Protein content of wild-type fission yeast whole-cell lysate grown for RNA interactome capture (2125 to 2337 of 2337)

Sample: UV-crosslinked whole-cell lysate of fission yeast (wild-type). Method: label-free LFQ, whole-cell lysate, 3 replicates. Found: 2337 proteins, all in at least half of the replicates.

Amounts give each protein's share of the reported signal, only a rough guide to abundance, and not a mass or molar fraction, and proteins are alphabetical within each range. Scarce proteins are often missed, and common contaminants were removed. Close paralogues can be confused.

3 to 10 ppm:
{"gene": "abo1", "accession": "O14114", "protein name": "ATPase histone chaperone abo1"}
{"gene": "alp14", "accession": "O94534", "protein name": "Spindle pole body component alp14"}
{"gene": "apl1", "accession": "O43005", "protein name": "AP-2 complex subunit beta"}
{"gene": "bgl2", "accession": "O13990", "protein name": "Glucan 1,3-beta-glucosidase"}
{"gene": "ccq1", "accession": "Q10432", "protein name": "Coiled-coil quantitatively-enriched protein 1"}
{"gene": "cft2", "accession": "O74740", "protein name": "Cleavage factor two protein 2"}
{"gene": "cox9", "accession": "O94705", "protein name": "Cytochrome c oxidase subunit 9, mitochondrial"}
{"gene": "cpp1", "accession": "O13782", "protein name": "Protein farnesyltransferase subunit beta"}
{"gene": "cta4", "accession": "O14072", "protein name": "Endoplasmic reticulum transmembrane helix translocase"}
{"gene": "cue3", "accession": "O74485", "protein name": "CUE domain-containing protein 3"}
{"gene": "cwf12", "accession": "O74370", "protein name": "Pre-mRNA-splicing factor cwf12"}
{"gene": "cwf22", "accession": "Q9P6R9", "protein name": "Pre-mRNA-splicing factor cwf22"}
{"gene": "cwf3", "accession": "Q9P7R9", "protein name": "Pre-mRNA-splicing factor cwf3"}
{"gene": "dbp9", "accession": "O60080", "protein name": "ATP-dependent RNA helicase dbp9"}
{"gene": "dia4", "accession": "Q9UTB2", "protein name": "Serine--tRNA ligase, mitochondrial"}
{"gene": "fep1", "accession": "Q10134", "protein name": "Iron-sensing transcriptional repressor"}
{"gene": "fol1", "accession": "Q4LB35", "protein name": "Folic acid synthesis protein fol1"}
{"gene": "gto2", "accession": "O94524", "protein name": "Glutathione S-transferase omega-like 2"}
{"gene": "gyp51", "accession": "Q10496", "protein name": "GTPase activating protein Gyp51"}
{"gene": "hbs1", "accession": "O74774", "protein name": "Elongation factor 1 alpha-like protein"}
{"gene": "hnt3", "accession": "O74859", "protein name": "Aprataxin-like protein"}
{"gene": "hst2", "accession": "Q9USN7", "protein name": "NAD-dependent protein deacetylase hst2"}
{"gene": "ies6", "accession": "Q9UTE8", "protein name": "Chromatin-remodeling complex subunit ies6"}
{"gene": "inv1", "accession": "O59852", "protein name": "Invertase"}
{"gene": "mei2", "accession": "P08965", "protein name": "Meiosis protein mei2"}
{"gene": "met8", "accession": "O14172", "protein name": "Siroheme biosynthesis protein met8"}
{"gene": "meu6", "accession": "O94356", "protein name": "Meiotic expression up-regulated protein 6"}
{"gene": "mug57", "accession": "Q9Y801", "protein name": "FAS1 domain-containing protein mug57"}
{"gene": "pef1", "accession": "O74456", "protein name": "Serine/threonine-protein kinase pef1"}
{"gene": "pep3", "accession": "O74925", "protein name": "Vacuolar membrane protein pep3"}
{"gene": "pgp2", "accession": "O94637", "protein name": "tRNA N6-adenosine threonylcarbamoyltransferase"}
{"gene": "pnn1", "accession": "Q10492", "protein name": "Pinin homolog 1"}
{"gene": "prp28", "accession": "Q9Y7T7", "protein name": "Pre-mRNA-splicing ATP-dependent RNA helicase prp28"}
{"gene": "pta1", "accession": "Q10222", "protein name": "mRNA cleavage and polyadenylation specificity factor complex subunit pta1"}
{"gene": "rpc53", "accession": "O74857", "protein name": "DNA-directed RNA polymerase III subunit rpc4"}
{"gene": "sec9", "accession": "O74786", "protein name": "Protein transport protein sec9"}
{"gene": "sld3", "accession": "Q09761", "protein name": "DNA replication regulator sld3"}
{"gene": "sle1", "accession": "O13858", "protein name": "Eisosome protein sle1"}
{"gene": "SPAC13G6.05c", "accession": "Q09784", "protein name": "Uncharacterized protein C13G6.05c"}
{"gene": "SPAC16E8.08", "accession": "O13743", "protein name": "Uncharacterized protein C16E8.08"}
{"gene": "SPAC17H9.13c", "accession": "O13810", "protein name": "Probable glutamate 5-kinase"}
{"gene": "SPAC19A8.14", "accession": "O13830", "protein name": "Probable peptidyl-tRNA hydrolase 2"}
{"gene": "SPAC23D3.12", "accession": "Q09852", "protein name": "Putative inorganic phosphate transporter C23D3.12"}
{"gene": "SPAC6G9.14", "accession": "Q92359", "protein name": "Pumilio domain-containing protein C6G9.14"}
{"gene": "SPAC824.09c", "accession": "Q9UT34", "protein name": "Uncharacterized protein C824.09c"}
{"gene": "SPBC1105.01", "accession": "Q9Y824", "protein name": "Uncharacterized protein C1105.01"}
{"gene": "SPBC1198.07c", "accession": "Q9P6I3", "protein name": "Putative mannan endo-1,6-alpha-mannosidase C1198.07c"}
{"gene": "SPBC15C4.02", "accession": "O60111", "protein name": "ABC1 family protein MCP2 homolog"}
{"gene": "SPBC211.03c", "accession": "Q9P7R8", "protein name": "Uncharacterized protein C211.03"}
{"gene": "SPBC32H8.05", "accession": "Q96WW3", "protein name": "UPF0642 protein C32H8.05"}
{"gene": "SPBPB7E8.02", "accession": "Q9C0V4", "protein name": "Uncharacterized protein PB7E8.02"}
{"gene": "SPCC16A11.15c", "accession": "Q9USM2", "protein name": "Uncharacterized protein C16A11.15c"}
{"gene": "SPCC1840.08c", "accession": "O74481", "protein name": "Uncharacterized protein C1840.08c"}
{"gene": "SPCC24B10.16c", "accession": "Q9P7J0", "protein name": "Uncharacterized protein C24B10.16c"}
{"gene": "SPCC306.07c", "accession": "Q9Y7R7", "protein name": "Putative ribosome biogenesis protein C306.07c"}
{"gene": "tho7", "accession": "Q9P7J4", "protein name": "THO complex subunit tho7"}
{"gene": "tim54", "accession": "O94624", "protein name": "Mitochondrial import inner membrane translocase subunit tim54"}
{"gene": "tms1", "accession": "P36624", "protein name": "Sorbitol dehydrogenase"}
{"gene": "uba5", "accession": "Q9UT93", "protein name": "NEDD8-activating enzyme E1 regulatory subunit"}
{"gene": "uvi31", "accession": "Q12238", "protein name": "UV-induced protein uvi31"}

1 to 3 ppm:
{"gene": "abc4", "accession": "Q9P7V2", "name": "ATP-binding cassette transporter abc4"}
{"gene": "abp1", "accession": "P49777", "name": "ARS-binding protein 1"}
{"gene": "adn3", "accession": "O74522", "name": "Adhesion defective protein 3"}
{"gene": "apl3", "accession": "Q9C0W7", "name": "AP-2 complex subunit alpha"}
{"gene": "apm3", "accession": "O94669", "name": "AP-3 complex subunit mu"}
{"gene": "arh1", "accession": "O59710", "name": "Probable NADPH:adrenodoxin oxidoreductase, mitochondrial"}
{"gene": "atg17", "accession": "O42651", "name": "Autophagy-related protein 17"}
{"gene": "brl1", "accession": "Q1MTQ0", "name": "E3 ubiquitin-protein ligase brl1"}
{"gene": "cbh1", "accession": "O14423", "name": "CENP-B homolog protein 1"}
{"gene": "cdc123", "accession": "Q9P7N5", "name": "Translation initiation factor eIF2 assembly protein"}
{"gene": "clr3", "accession": "P56523", "name": "Histone deacetylase clr3"}
{"gene": "cmk2", "accession": "O42844", "name": "Calcium/calmodulin-dependent protein kinase type II"}
{"gene": "cog5", "accession": "O42962", "name": "Conserved oligomeric Golgi complex subunit 5"}
{"gene": "csn2", "accession": "Q9HFR0", "name": "COP9 signalosome complex subunit 2"}
{"gene": "cwf20", "accession": "Q9USK4", "name": "Pre-mRNA-splicing factor cwf20"}
{"gene": "dim1", "accession": "Q9USU2", "name": "Dimethyladenosine transferase"}
{"gene": "dlc2", "accession": "Q9UR05", "name": "Dynein light chain 1, cytoplasmic"}
{"gene": "edc3", "accession": "O94752", "name": "Enhancer of mRNA-decapping protein 3"}
{"gene": "etd1", "accession": "Q9UTR4", "name": "Septation protein etd1"}
{"gene": "exo84", "accession": "O14226", "name": "Exocyst complex component exo84"}
{"gene": "fbp1", "accession": "P09202", "name": "Fructose-1,6-bisphosphatase"}
{"gene": "fol3", "accession": "Q9UTD0", "name": "Probable dihydrofolate synthetase"}
{"gene": "gcd1", "accession": "O59812", "name": "Glucose-6-phosphate 1-dehydrogenase gcd1"}
{"gene": "gcn5", "accession": "Q9UUK2", "name": "Histone acetyltransferase gcn5"}
{"gene": "gid2", "accession": "O59668", "name": "E3 ubiquitin-protein ligase gid2"}
{"gene": "gpi17", "accession": "Q10351", "name": "GPI transamidase component PIG-S homolog"}
{"gene": "gut2", "accession": "O14400", "name": "Glycerol-3-phosphate dehydrogenase, mitochondrial"}
{"gene": "hrd1", "accession": "O74757", "name": "ERAD-associated E3 ubiquitin-protein ligase hrd1"}
{"gene": "iec3", "accession": "O94704", "name": "INO80 complex subunit 3"}
{"gene": "ies4", "accession": "Q9P7S9", "name": "INO80 complex subunit 4"}
{"gene": "imp4", "accession": "O13823", "name": "U3 small nucleolar ribonucleoprotein protein imp4"}
{"gene": "klp8", "accession": "Q9UTL2", "name": "Kinesin-like protein 8"}
{"gene": "lcb4", "accession": "O14159", "name": "Sphingoid long chain base kinase 4"}
{"gene": "lnp1", "accession": "O94414", "name": "Endoplasmic reticulum junction formation protein lunapark"}
{"gene": "mcl1", "accession": "Q9C107", "name": "Minichromosome loss protein 1"}
{"gene": "mcm4", "accession": "P29458", "name": "DNA replication licensing factor mcm4"}
{"gene": "mdj1", "accession": "P87239", "name": "DnaJ homolog 1, mitochondrial"}
{"gene": "med15", "accession": "Q9Y808", "name": "Mediator of RNA polymerase II transcription subunit 15"}
{"gene": "mpc2", "accession": "Q09896", "name": "Probable mitochondrial pyruvate carrier 2"}
{"gene": "mrpl23", "accession": "O60118", "name": "Large ribosomal subunit protein uL13m"}
{"gene": "mrpl4", "accession": "P87232", "name": "Large ribosomal subunit protein uL29m"}
{"gene": "mrpl44", "accession": "P62506", "name": "Large ribosomal subunit protein mL53"}
{"gene": "mrps12", "accession": "O14182", "name": "Small ribosomal subunit protein uS12m"}
{"gene": "msh6", "accession": "O74502", "name": "DNA mismatch repair protein msh6"}
{"gene": "mug87", "accession": "O94418", "name": "Meiotically up-regulated gene 87 protein"}
{"gene": "myo52", "accession": "O94477", "name": "Myosin-52"}
{"gene": "nip7", "accession": "Q1MTQ9", "name": "60S ribosome subunit biogenesis protein nip7"}
{"gene": "noc3", "accession": "O94288", "name": "Nucleolar complex-associated protein 3"}
{"gene": "nop9", "accession": "Q92347", "name": "Nucleolar protein 9"}
{"gene": "nuf2", "accession": "Q10173", "name": "Kinetochore protein nuf2"}
{"gene": "orb6", "accession": "O13310", "name": "Serine/threonine-protein kinase orb6"}
{"gene": "otu2", "accession": "Q9UUK3", "name": "Ubiquitin thioesterase otu2"}
{"gene": "pck1", "accession": "P36582", "name": "Protein kinase C-like 1"}
{"gene": "pcs1", "accession": "O13684", "name": "Monopolin complex subunit pcs1"}
{"gene": "pcu4", "accession": "O14122", "name": "Cullin-4"}
{"gene": "pkp1", "accession": "Q9P6P9", "name": "[Pyruvate dehydrogenase (acetyl-transferring)] kinase, mitochondrial"}
{"gene": "png2", "accession": "O74736", "name": "Chromatin modification-related protein png2"}
{"gene": "ppk38", "accession": "Q9UU85", "name": "Protein kinase domain-containing protein ppk38"}
{"gene": "prh1", "accession": "Q03319", "name": "Probable ATP-dependent RNA helicase prh1"}
{"gene": "prp31", "accession": "O42904", "name": "Pre-mRNA-processing factor 31"}
{"gene": "prp38", "accession": "Q9UUD2", "name": "Pre-mRNA-splicing factor 38"}
{"gene": "psm1", "accession": "O94383", "name": "Structural maintenance of chromosomes protein 1"}
{"gene": "puf3", "accession": "O94462", "name": "mRNA-binding protein puf3"}
{"gene": "rad31", "accession": "P79064", "name": "DNA damage tolerance protein rad31"}
{"gene": "rho5", "accession": "Q9HE04", "name": "GTP-binding protein rho5"}
{"gene": "rhp14", "accession": "O59753", "name": "DNA repair protein rad14"}
{"gene": "rib2", "accession": "P87241", "name": "Diaminohydroxyphosphoribosylamino-pyrimidine deaminase"}
{"gene": "rio2", "accession": "Q9P7W5", "name": "Serine/threonine-protein kinase rio2"}
{"gene": "rnh201", "accession": "Q10236", "name": "Ribonuclease H2 subunit A"}
{"gene": "rpc31", "accession": "Q8WZJ8", "name": "DNA-directed RNA polymerase III subunit rpc31"}
{"gene": "rrp12", "accession": "Q9C0X8", "name": "Putative ribosomal RNA-processing protein 12"}
{"gene": "rrp17", "accession": "O14012", "name": "Ribosomal RNA-processing protein 17"}
{"gene": "rrp4", "accession": "Q09704", "name": "Exosome complex component rrp4"}
{"gene": "rtp1", "accession": "O42977", "name": "RNA polymerase II assembly factor rtp1"}
{"gene": "sck2", "accession": "Q10364", "name": "Serine/threonine-protein kinase sck2"}
{"gene": "sec20", "accession": "O42852", "name": "Protein transport protein sec20"}
{"gene": "sec61", "accession": "P79088", "name": "Protein transport protein sec61 subunit alpha"}
{"gene": "set10", "accession": "O74738", "name": "Ribosomal lysine N-methyltransferase set10"}
{"gene": "sgf29", "accession": "Q9USW9", "name": "SAGA complex subunit Sgf29"}
{"gene": "smc5", "accession": "O13710", "name": "Structural maintenance of chromosomes protein 5"}
{"gene": "snu66", "accession": "O94538", "name": "U4/U6.U5 tri-snRNP-associated protein snu66"}
{"gene": "SPAC1687.04", "accession": "O94450", "name": "UPF0616 protein C1687.04"}
{"gene": "SPAC17G8.02", "accession": "Q10314", "name": "Uncharacterized protein C17G8.02"}
{"gene": "SPAC227.12", "accession": "Q9UTC7", "name": "Uncharacterized WD repeat-containing protein C227.12"}
{"gene": "SPAC22H10.08", "accession": "Q10301", "name": "UPF0652 protein C22H10.08"}
{"gene": "SPAC22H12.03", "accession": "O94437", "name": "Abhydrolase domain-containing protein C22H12.03"}
{"gene": "SPAC24C9.04", "accession": "O13964", "name": "Uncharacterized protein C24C9.04"}
{"gene": "SPAC2E1P5.03", "accession": "Q9P7C1", "name": "Uncharacterized J domain-containing protein C2E1P5.03"}
{"gene": "SPAC2F7.07c", "accession": "Q09698", "name": "Uncharacterized protein C2F7.07c"}
{"gene": "SPAC2G11.09", "accession": "Q09809", "name": "Calcium permeable stress-gated cation channel 1"}
{"gene": "SPAC3C7.04", "accession": "O14130", "name": "Uncharacterized transcriptional regulatory protein C3C7.04"}
{"gene": "SPAC3G6.07", "accession": "O14143", "name": "Uncharacterized protein C3G6.07"}
{"gene": "SPAC4F10.09c", "accession": "O36021", "name": "Uncharacterized protein C4F10.09c"}
{"gene": "SPAC4H3.14c", "accession": "Q10221", "name": "Uncharacterized protein C4H3.14c"}
{"gene": "SPAC57A7.06", "accession": "P87137", "name": "Uncharacterized protein C57A7.06"}
{"gene": "SPAC8F11.08c", "accession": "Q9UT29", "name": "Uncharacterized protein C8F11.08c"}
{"gene": "SPBC1289.13c", "accession": "O94622", "name": "Uncharacterized alpha-1,2-galactosyltransferase C1289.13c"}
{"gene": "SPBC1683.04", "accession": "Q9P6J6", "name": "Putative beta-glucosidase"}
{"gene": "SPBC18E5.13", "accession": "Q76PC7", "name": "Probable translation initiation factor, mitochondrial"}
{"gene": "SPBC19G7.17", "accession": "O42965", "name": "Uncharacterized protein C19G7.17"}
{"gene": "SPBC20F10.03", "accession": "O42973", "name": "Uncharacterized protein C20F10.03"}
{"gene": "SPBC215.06c", "accession": "O94311", "name": "UPF0743 protein C215.06c"}
{"gene": "SPBC25H2.10c", "accession": "P87151", "name": "Uncharacterized protein C25H2.10c"}
{"gene": "SPBC29A3.06", "accession": "P78750", "name": "Probable U3 small nucleolar RNA-associated protein 18"}
{"gene": "SPBC2A9.11c", "accession": "Q1MTP1", "name": "THP3 homolog C2A9.11c"}
{"gene": "SPBC365.16", "accession": "Q9Y7X4", "name": "Uncharacterized membrane protein C365.16"}
{"gene": "SPBC557.02c", "accession": "Q9USS4", "name": "Uncharacterized protein C557.02c"}
{"gene": "SPBC887.08", "accession": "O94293", "name": "Uncharacterized protein C887.08"}
{"gene": "spc25", "accession": "Q10430", "name": "Kinetochore protein spc25"}
{"gene": "spc3", "accession": "Q10259", "name": "Signal peptidase complex subunit 3"}
{"gene": "SPCC1223.01", "accession": "Q76PD2", "name": "E3 ubiquitin-protein ligase hel2"}
{"gene": "SPCC1235.04c", "accession": "O74841", "name": "Probable FAD synthase"}
{"gene": "SPCC1281.03c", "accession": "O94520", "name": "ER membrane protein complex subunit 4"}
{"gene": "SPCC1450.03", "accession": "Q9Y7N1", "name": "Uncharacterized protein C1450.03"}
{"gene": "SPCC1494.01", "accession": "Q7LL04", "name": "UPF0676 protein C1494.01"}
{"gene": "SPCC1620.12c", "accession": "O94419", "name": "Putative GTPase-activating protein C1620.12c"}
{"gene": "SPCC16A11.03c", "accession": "Q9USN2", "name": "UPF0652 protein C16A11.03c"}
{"gene": "SPCC1919.12c", "accession": "O94479", "name": "Vacuolar membrane protease"}
{"gene": "SPCC569.07", "accession": "Q9Y7S6", "name": "Aromatic amino acid aminotransferase C569.07"}
{"gene": "SPCC584.15c", "accession": "Q09889", "name": "Arrestin domain-containing protein C584.15c"}
{"gene": "SPCC61.05", "accession": "O94349", "name": "Uncharacterized membrane protein C61.05"}
{"gene": "ssp1", "accession": "P50526", "name": "Serine/threonine-protein kinase ssp1"}
{"gene": "ssu72", "accession": "O42868", "name": "RNA polymerase II subunit A C-terminal domain phosphatase ssu72"}
{"gene": "stt3", "accession": "O94335", "name": "Dolichyl-diphosphooligosaccharide--protein glycosyltransferase subunit stt3"}
{"gene": "sur2", "accession": "O94298", "name": "Sphingolipid C4-hydroxylase sur2"}
{"gene": "taf1", "accession": "O14261", "name": "Taz1-interacting factor 1"}
{"gene": "tea4", "accession": "O60132", "name": "Tip elongation aberrant protein Tea4"}
{"gene": "tfb5", "accession": "Q9HDW3", "name": "General transcription and DNA repair factor IIH subunit tfb5"}
{"gene": "top2", "accession": "P08096", "name": "DNA topoisomerase 2"}
{"gene": "trm12", "accession": "Q09832", "name": "tRNA wybutosine-synthesizing protein 2"}
{"gene": "trs20", "accession": "Q9USZ5", "name": "Transport protein particle 20 kDa subunit"}
{"gene": "uba3", "accession": "Q09765", "name": "NEDD8-activating enzyme E1 catalytic subunit"}
{"gene": "ugo1", "accession": "Q9UTF8", "name": "Mitochondrial fusion and transport protein ugo1"}
{"gene": "ung1", "accession": "O74834", "name": "Uracil-DNA glycosylase"}
{"gene": "use1", "accession": "O13785", "name": "Protein transport protein use1"}
{"gene": "utp4", "accession": "O60161", "name": "U3 small nucleolar RNA-associated protein 4"}
{"gene": "vps28", "accession": "O13872", "name": "Vacuolar protein sorting-associated protein 28 homolog"}
{"gene": "vps53", "accession": "P87129", "name": "Vacuolar protein sorting-associated protein 53"}
{"gene": "xdj1", "accession": "O94657", "name": "DnaJ protein homolog xdj1"}
{"gene": "ysh1", "accession": "O13794", "name": "Endoribonuclease ysh1"}

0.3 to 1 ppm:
{"gene": "atg1", "protein id": "Q9Y7T4", "description": "Serine/threonine-protein kinase atg1"}
{"gene": "cdk9", "protein id": "Q96WV9", "description": "Probable cyclin-dependent kinase 9"}
{"gene": "cti6", "protein id": "Q1MTR4", "description": "Putative histone deacetylase complex subunit cti6"}
{"gene": "fis1", "protein id": "Q9USZ8", "description": "Mitochondrial fission 1 protein"}
{"gene": "hsp3101", "protein id": "O74914", "description": "Glutathione-independent glyoxalase hsp3101"}
{"gene": "knd1", "protein id": "Q9P3A8", "description": "Cullin-associated NEDD8-dissociated protein 1"}
{"gene": "rhp18", "protein id": "O74747", "description": "Postreplication repair E3 ubiquitin-protein ligase rad18"}
{"gene": "rrp8", "protein id": "Q10257", "description": "25S rRNA (adenine(645)-N(1))-methyltransferase"}
{"gene": "spb70", "protein id": "O74946", "description": "DNA polymerase alpha subunit B"}
{"gene": "SPBC16A3.12c", "protein id": "P78898", "description": "Probable lipase C16A3.12c"}
{"gene": "SPCC1739.08c", "protein id": "O74470", "description": "Uncharacterized oxidoreductase C1739.08c"}
{"gene": "ssl1", "protein id": "O74995", "description": "General transcription and DNA repair factor IIH subunit ssl1"}
{"gene": "utp25", "protein id": "O74974", "description": "U3 small nucleolar RNA-associated protein 25"}